ARMCX6 Protein ARMCX6 in Homo sapiens

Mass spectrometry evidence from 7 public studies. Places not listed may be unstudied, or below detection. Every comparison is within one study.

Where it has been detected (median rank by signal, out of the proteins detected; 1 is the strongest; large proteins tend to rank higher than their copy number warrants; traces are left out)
- valve interstitial cells; #4100 of 7600 (1 study)
- iPSC-derived cardiomyocytes; #4100 of 6500 (3 studies, 3500 to 7600)
- blood outgrowth endothelial cells; #5800 of 8300 (1 study)

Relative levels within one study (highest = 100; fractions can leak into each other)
- MCF7 cells 100, BT-549 cells 53, HCC1569 cells 50, HCC70 cells 40, down to SK-BR-3 cells 20

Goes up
- human IMR90 lung fibroblasts | replicative senescence vs proliferative, both treated with 8 uM Bortezomib for 4 h | 1.6× (n=4)